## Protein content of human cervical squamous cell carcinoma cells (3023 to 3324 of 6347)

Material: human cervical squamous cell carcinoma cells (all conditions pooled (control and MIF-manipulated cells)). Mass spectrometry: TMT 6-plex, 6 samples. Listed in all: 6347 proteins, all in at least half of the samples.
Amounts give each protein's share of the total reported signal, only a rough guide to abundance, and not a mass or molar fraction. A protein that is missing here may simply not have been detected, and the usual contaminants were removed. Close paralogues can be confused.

rank,gene,protein name,amount (ppm)
3023,MLLT1,Protein ENL,87
3024,PARP10,,87
3025,TOM1,Target of Myb1 membrane trafficking protein,87
3026,MDC1,Mediator of DNA damage checkpoint protein 1,87
3027,SH3GL1,Endophilin-A2,87
3028,CDCA8,Borealin,87
3029,ZNF512,Zinc finger protein 512,87
3030,DENND4C,DENN domain-containing protein 4C,87
3031,TMEM97,Sigma intracellular receptor 2,86
3032,RAB27A,Ras-related protein Rab-27A,86
3033,PUM1,,86
3034,ARL2,ADP-ribosylation factor-like protein 2,86
3035,GNAI3,Guanine nucleotide-binding protein G(i) subunit alpha-3,86
3036,PLEKHG4,Puratrophin-1,86
3037,MKLN1,Muskelin,86
3038,RABGEF1,,86
3039,RAD1,Cell cycle checkpoint protein RAD1,86
3040,SPTLC2,Serine palmitoyltransferase 2,86
3041,MGLL,,86
3042,AAMDC,Mth938 domain-containing protein,86
3043,MAP2K2,Dual specificity mitogen-activated protein kinase kinase 2,86
3044,NLRX1,,86
3045,MTCH2,Mitochondrial carrier homolog 2,86
3046,RNF123,E3 ubiquitin-protein ligase RNF123,86
3047,ELOB,Elongin-B,86
3048,KCTD12,BTB/POZ domain-containing protein KCTD12,86
3049,MRPS7,,86
3050,VPS45,,86
3051,SNRPD1,Small nuclear ribonucleoprotein Sm D1,86
3052,DDRGK1,DDRGK domain-containing protein 1,86
3053,ARHGEF5,Rho guanine nucleotide exchange factor 5,86
3054,RASA1,Ras GTPase-activating protein 1,86
3055,FBXL18,F-box/LRR-repeat protein 18,86
3056,KIF1B,Kinesin-like protein KIF1B,86
3057,PTP4A1,Protein tyrosine phosphatase type IVA 1,86
3058,TMEM109,Voltage-gated monoatomic cation channel TMEM109,86
3059,TSEN34,tRNA-splicing endonuclease subunit Sen34,86
3060,NDUFAF4,NADH dehydrogenase [ubiquinone] 1 alpha subcomplex assembly factor 4,86
3061,CHMP2A,Charged multivesicular body protein 2a,85
3062,PIK3C2B,Phosphatidylinositol 4-phosphate 3-kinase C2 domain-containing subunit beta,85
3063,CDS2,Phosphatidate cytidylyltransferase 2,85
3064,CAP2,Adenylyl cyclase-associated protein 2,85
3065,ITSN1,Intersectin-1,85
3066,WNT5A,Protein Wnt-5a,85
3067,SPG21,Maspardin,85
3068,DENR,Density-regulated protein,85
3069,XPO4,Exportin-4,85
3070,H2AZ1,Histone H2A.Z,85
3071,RPL19,Large ribosomal subunit protein eL19,85
3072,FAM83H,,85
3073,RASA2,,85
3074,HLA-C,"HLA class I histocompatibility antigen, C alpha chain",85
3075,RPLP1,Large ribosomal subunit protein P1,85
3076,TONSL,,85
3077,OTUD7B,OTU domain-containing protein 7B,85
3078,MTPAP,"Poly(A) RNA polymerase, mitochondrial",85
3079,LYPLA1,Acyl-protein thioesterase 1,85
3080,CAPZA2,F-actin-capping protein subunit alpha-2,85
3081,B4GALT1,"Beta-1,4-galactosyltransferase 1",85
3082,ACY1,Aminoacylase-1,85
3083,RPS26,Small ribosomal subunit protein eS26,84
3084,ELMOD2,ELMO domain-containing protein 2,84
3085,PPP1R13L,RelA-associated inhibitor,84
3086,C17orf75,,84
3087,FOXRED1,FAD-dependent oxidoreductase domain-containing protein 1,84
3088,FNBP4,Formin-binding protein 4,84
3089,VPS41,Vacuolar protein sorting-associated protein 41 homolog,84
3090,ATP5PF,"ATP synthase peripheral stalk subunit F6, mitochondrial",84
3091,THUMPD3,tRNA (guanine(6)-N(2))-methyltransferase THUMP3,84
3092,MRPL4,Large ribosomal subunit protein uL4m,84
3093,RBM5,RNA-binding protein 5,84
3094,DBN1,Drebrin,84
3095,SMYD5,Protein-lysine N-trimethyltransferase SMYD5,84
3096,RIGI,Antiviral innate immune response receptor RIG-I,84
3097,NDUFC2,NADH dehydrogenase [ubiquinone] 1 subunit C2,84
3098,AUH,"Methylglutaconyl-CoA hydratase, mitochondrial",84
3099,RAB1B,Ras-related protein Rab-1B,84
3100,MNAT1,CDK-activating kinase assembly factor MAT1,84
3101,KRI1,,84
3102,DNTTIP1,Deoxynucleotidyltransferase terminal-interacting protein 1,84
3103,PRKACA,cAMP-dependent protein kinase catalytic subunit alpha,84
3104,PLBD1,Phospholipase B-like 1,84
3105,CD151,CD151 antigen,84
3106,PEX19,Peroxisomal biogenesis factor 19,84
3107,CELF1,,84
3108,GADD45GIP1,Large ribosomal subunit protein mL64,84
3109,RBFOX2,RNA binding protein fox-1 homolog 2,84
3110,SYVN1,E3 ubiquitin-protein ligase synoviolin,84
3111,EMC8,ER membrane protein complex subunit 8,84
3112,GTF2H3,General transcription factor IIH subunit 3,83
3113,GALNS,N-acetylgalactosamine-6-sulfatase,83
3114,FKBP1A,Peptidyl-prolyl cis-trans isomerase FKBP1A,83
3115,DHRS13,Dehydrogenase/reductase SDR family member 13,83
3116,TRIM32,E3 ubiquitin-protein ligase TRIM32,83
3117,BCKDHB,"2-oxoisovalerate dehydrogenase subunit beta, mitochondrial",83
3118,PHC2,Polyhomeotic-like protein 2,83
3119,PIGU,GPI-anchor transamidase component PIGU,83
3120,PRRC2B,,83
3121,KHDC4,KH homology domain-containing protein 4,83
3122,IFT27,Intraflagellar transport protein 27 homolog,83
3123,SFSWAP,"Splicing factor, suppressor of white-apricot homolog",83
3124,HEBP1,Heme-binding protein 1,83
3125,ORC5,Origin recognition complex subunit 5,83
3126,TMX4,Thioredoxin-related transmembrane protein 4,83
3127,CFAP20,Cilia- and flagella-associated protein 20,83
3128,DHX35,Probable ATP-dependent RNA helicase DHX35,83
3129,MKRN2,E3 ubiquitin-protein ligase makorin-2,83
3130,ANKRD17,Ankyrin repeat domain-containing protein 17,83
3131,ATG16L1,,83
3132,NFKB2,Nuclear factor NF-kappa-B p100 subunit,83
3133,PDF,"Peptide deformylase, mitochondrial",83
3134,CDCP1,CUB domain-containing protein 1,83
3135,MPI,Mannose-6-phosphate isomerase,83
3136,FCSK,L-fucose kinase,82
3137,DCAF13,,82
3138,NAB2,NGFI-A-binding protein 2,82
3139,TAOK1,Serine/threonine-protein kinase TAO1,82
3140,GNAI1,Guanine nucleotide-binding protein G(i) subunit alpha-1,82
3141,NDUFB4,NADH dehydrogenase [ubiquinone] 1 beta subcomplex subunit 4,82
3142,RCOR3,REST corepressor 3,82
3143,PGGT1B,Geranylgeranyl transferase type-1 subunit beta,82
3144,STK38,Serine/threonine-protein kinase 38,82
3145,TBCC,Tubulin-specific chaperone C,82
3146,ATPAF1,,82
3147,SMC6,Structural maintenance of chromosomes protein 6,82
3148,RPL22,Large ribosomal subunit protein eL22,82
3149,UBE2D3,Ubiquitin-conjugating enzyme E2 D3,82
3150,GPR108,Protein GPR108,82
3151,AC018362.3,,82
3152,BCAP29,B-cell receptor-associated protein 29,82
3153,POLR3E,DNA-directed RNA polymerase III subunit RPC5,82
3154,WDR74,WD repeat-containing protein 74,82
3155,IFI35,Interferon-induced 35 kDa protein,82
3156,THAP11,THAP domain-containing protein 11,82
3157,HUS1,Checkpoint protein HUS1,82
3158,STEEP1,STING ER exit protein,82
3159,PPM1F,Protein phosphatase 1F,82
3160,RAB5A,Ras-related protein Rab-5A,82
3161,USP22,Ubiquitin carboxyl-terminal hydrolase 22,82
3162,TMEM245,Transmembrane protein 245,82
3163,AKAP17A,A-kinase anchor protein 17A,81
3164,TDP1,Tyrosyl-DNA phosphodiesterase 1,81
3165,COG5,Conserved oligomeric Golgi complex subunit 5,81
3166,GOLM1,Golgi membrane protein 1,81
3167,DHFR,Dihydrofolate reductase,81
3168,GMPPA,Mannose-1-phosphate guanylyltransferase regulatory subunit alpha,81
3169,CREG1,,81
3170,POP1,Ribonucleases P/MRP protein subunit POP1,81
3171,AP3S1,AP-3 complex subunit sigma-1,81
3172,INTS9,Integrator complex subunit 9,81
3173,GSK3B,Glycogen synthase kinase-3 beta,81
3174,AKT1,RAC-alpha serine/threonine-protein kinase,81
3175,DNPH1,,81
3176,KCMF1,E3 ubiquitin-protein ligase KCMF1,81
3177,STK3,Serine/threonine-protein kinase 3,81
3178,CDC123,Translation initiation factor eIF2 assembly protein,81
3179,OPA3,Optic atrophy 3 protein,81
3180,WDR4,tRNA (guanine-N(7)-)-methyltransferase non-catalytic subunit WDR4,81
3181,DNMT3A,DNA (cytosine-5)-methyltransferase 3A,81
3182,NFXL1,NF-X1-type zinc finger protein NFXL1,81
3183,UBQLN4,Ubiquilin-4,81
3184,CAV2,Caveolin-2,81
3185,CBX8,Chromobox protein homolog 8,81
3186,ZNF830,Zinc finger protein 830,81
3187,PIN4,Peptidyl-prolyl cis-trans isomerase NIMA-interacting 4,81
3188,POLR2G,DNA-directed RNA polymerase II subunit RPB7,81
3189,SRPK2,SRSF protein kinase 2,81
3190,NRM,Nurim,81
3191,STRN4,Striatin-4,81
3192,MRTFB,Myocardin-related transcription factor B,81
3193,CYP1B1,Cytochrome P450 1B1,81
3194,TRIM47,E3 ubiquitin-protein ligase TRIM47,81
3195,FN3K,Fructosamine-3-kinase,81
3196,HDDC2,5'-deoxynucleotidase HDDC2,80
3197,ZNF451,E3 SUMO-protein ligase ZNF451,80
3198,MED14,Mediator of RNA polymerase II transcription subunit 14,80
3199,XXYLT1,Xyloside xylosyltransferase 1,80
3200,GTF2E2,Transcription initiation factor IIE subunit beta,80
3201,UNG,Uracil-DNA glycosylase,80
3202,PDPK1,3-phosphoinositide-dependent protein kinase 1,80
3203,HMG20A,High mobility group protein 20A,80
3204,SSH3,Protein phosphatase Slingshot homolog 3,80
3205,SLC16A1,Monocarboxylate transporter 1,80
3206,RMDN1,Regulator of microtubule dynamics protein 1,80
3207,MAP3K2,Mitogen-activated protein kinase kinase kinase 2,80
3208,SDSL,Serine dehydratase-like,80
3209,DSN1,Kinetochore-associated protein DSN1 homolog,80
3210,MPV17L2,Mpv17-like protein 2,80
3211,TPD52,Tumor protein D52,80
3212,DCTD,Deoxycytidylate deaminase,80
3213,CFAP298,Cilia- and flagella-associated protein 298,80
3214,GLRX,Glutaredoxin-1,80
3215,CCDC88A,Girdin,80
3216,BAIAP2L1,BAR/IMD domain-containing adapter protein 2-like 1,80
3217,KCTD3,BTB/POZ domain-containing protein KCTD3,79
3218,CCNK,Cyclin-K,79
3219,LAMTOR3,Ragulator complex protein LAMTOR3,79
3220,ENGASE,Cytosolic endo-beta-N-acetylglucosaminidase,79
3221,GNE,Bifunctional UDP-N-acetylglucosamine 2-epimerase/N-acetylmannosamine kinase,79
3222,NR2C2,Nuclear receptor subfamily 2 group C member 2,79
3223,MRPS28,Small ribosomal subunit protein bS1m,79
3224,TUBGCP4,Gamma-tubulin complex component 4,79
3225,INTS8,Integrator complex subunit 8,79
3226,SLC38A2,Sodium-coupled neutral amino acid symporter 2,79
3227,TBC1D17,TBC1 domain family member 17,79
3228,ALG6,,79
3229,EFR3A,,79
3230,ADO,2-aminoethanethiol dioxygenase,79
3231,TRADD,Tumor necrosis factor receptor type 1-associated DEATH domain protein,79
3232,MPC2,Mitochondrial pyruvate carrier 2,79
3233,RRAS2,Ras-related protein R-Ras2,79
3234,MED20,Mediator of RNA polymerase II transcription subunit 20,79
3235,ASF1A,Histone chaperone ASF1A,79
3236,MALT1,,79
3237,RAD18,E3 ubiquitin-protein ligase RAD18,79
3238,ACOT8,Acyl-coenzyme A thioesterase 8,78
3239,SIRT2,,78
3240,MARK2,Serine/threonine-protein kinase MARK2,78
3241,ERLIN1,Erlin-1,78
3242,RALGAPA1,,78
3243,RPL37,Large ribosomal subunit protein eL37,78
3244,ISOC2,Isochorismatase domain-containing protein 2,78
3245,ALCAM,CD166 antigen,78
3246,ANKLE2,Ankyrin repeat and LEM domain-containing protein 2,78
3247,ACOT13,Acyl-coenzyme A thioesterase 13,78
3248,MRPS23,Small ribosomal subunit protein mS23,78
3249,VAMP7,Vesicle-associated membrane protein 7,78
3250,EPCAM,,78
3251,MRPL21,Large ribosomal subunit protein bL21m,78
3252,TIMM17B,Mitochondrial import inner membrane translocase subunit Tim17-B,78
3253,MBD3,Methyl-CpG-binding domain protein 3,77
3254,ZC3H7B,Zinc finger CCCH domain-containing protein 7B,77
3255,SPIN1,Spindlin-1,77
3256,TMF1,TATA element modulatory factor,77
3257,PRRC2A,Protein PRRC2A,77
3258,TOMM22,Mitochondrial import receptor subunit TOM22 homolog,77
3259,BUD31,Protein BUD31 homolog,77
3260,MAPK9,Mitogen-activated protein kinase 9,77
3261,SRSF2,Serine/arginine-rich splicing factor 2,77
3262,CCDC134,Coiled-coil domain-containing protein 134,77
3263,ENOPH1,Enolase-phosphatase E1,77
3264,GTF2A1,Transcription initiation factor IIA subunit 1,77
3265,NMI,N-myc-interactor,77
3266,UFSP2,Ufm1-specific protease 2,77
3267,NCSTN,Nicastrin,77
3268,POLDIP3,,77
3269,NDC80,Kinetochore protein NDC80 homolog,77
3270,PPHLN1,,77
3271,PIP4P1,"Type 1 phosphatidylinositol 4,5-bisphosphate 4-phosphatase",77
3272,MMTAG2,Multiple myeloma tumor-associated protein 2,76
3273,MOB1B,MOB kinase activator 1B,76
3274,BRMS1L,Breast cancer metastasis-suppressor 1-like protein,76
3275,DMAP1,DNA methyltransferase 1-associated protein 1,76
3276,ADPRS,ADP-ribosylhydrolase ARH3,76
3277,DUS3L,tRNA-dihydrouridine(47) synthase [NAD(P)(+)]-like,76
3278,NUBP2,Cytosolic Fe-S cluster assembly factor NUBP2,76
3279,HOOK1,Protein Hook homolog 1,76
3280,ATP5IF1,"ATPase inhibitor, mitochondrial",76
3281,NECAP2,Adaptin ear-binding coat-associated protein 2,76
3282,SHFL,Shiftless antiviral inhibitor of ribosomal frameshifting protein,76
3283,SRC,Proto-oncogene tyrosine-protein kinase Src,76
3284,BRPF1,Peregrin,76
3285,GPATCH1,G patch domain-containing protein 1,76
3286,SF3B6,Splicing factor 3B subunit 6,76
3287,POLE3,DNA polymerase epsilon subunit 3,76
3288,FAM177A1,Protein FAM177A1,76
3289,JADE2,,76
3290,CCN1,CCN family member 1,76
3291,SSR4,Translocon-associated protein subunit delta,76
3292,SH3GLB1,,75
3293,MORF4L1,,75
3294,MMGT1,ER membrane protein complex subunit 5,75
3295,CHCHD2,Coiled-coil-helix-coiled-coil-helix domain-containing protein 2,75
3296,COASY,Bifunctional coenzyme A synthase,75
3297,RRAGC,Ras-related GTP-binding protein C,75
3298,DPF2,Zinc finger protein ubi-d4,75
3299,ATP6AP2,Renin receptor,75
3300,SOAT1,Sterol O-acyltransferase 1,75
3301,WFS1,Wolframin,75
3302,GFM2,"Ribosome-releasing factor 2, mitochondrial",75
3303,CD14,Monocyte differentiation antigen CD14,75
3304,ERBB2,Receptor tyrosine-protein kinase erbB-2,75
3305,PTEN,,75
3306,SPCS1,,75
3307,AUP1,Lipid droplet-regulating VLDL assembly factor AUP1,75
3308,INTS5,Integrator complex subunit 5,75
3309,EPHA2,Ephrin type-A receptor 2,75
3310,CTBP1,C-terminal-binding protein 1,75
3311,ARMC10,Armadillo repeat-containing protein 10,75
3312,NDUFA12,NADH dehydrogenase [ubiquinone] 1 alpha subcomplex subunit 12,75
3313,STAMBP,STAM-binding protein,75
3314,RPS6KA4,Ribosomal protein S6 kinase alpha-4,74
3315,GINS4,DNA replication complex GINS protein SLD5,74
3316,TMED3,Transmembrane emp24 domain-containing protein 3,74
3317,BDH1,"D-beta-hydroxybutyrate dehydrogenase, mitochondrial",74
3318,TRA2A,Transformer-2 protein homolog alpha,74
3319,QARS1,Glutamine--tRNA ligase,74
3320,NAA35,"N-alpha-acetyltransferase 35, NatC auxiliary subunit",74
3321,NCOA7,Nuclear receptor coactivator 7,74
3322,ZPR1,Zinc finger protein ZPR1,74
3323,ERG28,Ergosterol biosynthetic protein 28 homolog,74
3324,DTNB,Dystrobrevin beta,74